**Ribothymidine**

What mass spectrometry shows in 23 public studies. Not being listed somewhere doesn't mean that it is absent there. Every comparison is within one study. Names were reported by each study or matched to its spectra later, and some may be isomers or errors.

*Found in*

feces (Homo sapiens): 3 studies
blood serum (Mus musculus): 3 studies
feces (Mus musculus): 2 studies
head (Drosophila melanogaster): 1 study
cultured cells (Fusobacterium nucleatum): 1 study
blood plasma (Homo sapiens): 1 study
thyroid (Homo sapiens): 1 study
amniotic fluid (Homo sapiens): 1 study
urine (Homo sapiens): 1 study
vitreous humor (Homo sapiens): 1 study
kidney cortex (Mus musculus): 1 study
Fh1fl/fl cells (Mus musculus): 1 study
Fh1-/- cells (Mus musculus): 1 study
cecal contents (Mus musculus with Eggerthella lenta): 1 study
large intestine contents (Mus musculus): 1 study
large intestine contents (Mus musculus with Eggerthella lenta): 1 study
small intestine contents (Mus musculus): 1 study
small intestine contents (Mus musculus with Eggerthella lenta): 1 study
blood plasma (Mus musculus): 1 study
extensor digitorum longus muscle (Mus musculus): 1 study
soleus muscle (Mus musculus): 1 study
small cell lung cancer cells (Mus musculus): 1 study
heart (Rattus norvegicus): 1 study
spleen (Rattus norvegicus): 1 study
brown adipose tissue (Rattus norvegicus): 1 study
feces (microbial community with Homo sapiens): 1 study
stool culture (microbial community): 1 study

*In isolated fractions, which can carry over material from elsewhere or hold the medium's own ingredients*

cultured cells, culture medium (Eggerthella lenta): 1 study
HT-29 cells, culture medium (Homo sapiens): 1 study
Caco-2 cells, culture medium (Homo sapiens): 1 study
culture medium (Homo sapiens): 1 study

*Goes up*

medium conditioned 24 h by pulmonary artery smooth muscle cells vs fresh growth medium — complete vascular smooth muscle cell growth medium vs complete vascular smooth muscle cell growth medium, not exposed to cells — 5.5x (n=3)
age 24 months vs birth — feces of infants and young children — 17x (n=40)
Fh1 knockout vs Fh1fl/fl, both with non-targeting siRNA — mouse Fh1-/- kidney-derived cell clones CL1 and CL19 vs mouse Fh1fl/fl kidney-derived cells — 1.5x (n=5)

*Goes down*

low-fiber purified diet vs chow, both with anti-PD-1 — serum of female C57BL/6J mice bearing subcutaneous tumors — 2.1x (n=8)
48 h vs 6 h of growth in BHI-R medium — anaerobic liquid cultures of Eggerthella lenta (cells and medium) — 11x (n=3)
48 h vs 6 h of growth in CHG-R medium — anaerobic liquid cultures of Eggerthella lenta (cells and medium) — 8.3x (n=3)
48 h vs 6 h of growth in CHG medium — anaerobic liquid cultures of Fusobacterium nucleatum (cells and medium) — 2.2x (n=3)
48 h vs 6 h of growth in Gifu medium — anaerobic liquid cultures of Fusobacterium nucleatum (cells and medium) — 2.5x (n=3)
48 h vs 6 h of growth in Mega medium — anaerobic liquid cultures of Fusobacterium nucleatum (cells and medium) — 5.3x (n=3)
age 2 months vs birth — feces of infants and young children — 5x (n=40)
age 6 months vs birth — feces of infants and young children — 11x (n=40)
high-cellulose purified diet with 1.9% inulin vs low-fiber purified diet, both with anti-PD-1 — feces of female C57BL/6J mice bearing subcutaneous tumors — 2.1x (n=6)
high-cellulose purified diet with 8% inulin vs low-fiber purified diet, both with anti-PD-1 — feces of female C57BL/6J mice bearing subcutaneous tumors — 2x (n=6)
Altered Schaedler Flora colonization vs germ-free — feces of adult C57BL/6 mice — 18x (n=7)
specific-pathogen-free microbiota vs germ-free — feces of adult C57BL/6 mice — 33x (n=6)
48 h of culture vs 0 h, untreated — ex vivo cultures of healthy human stool microbiota in rich defined medium — 27x (n=4)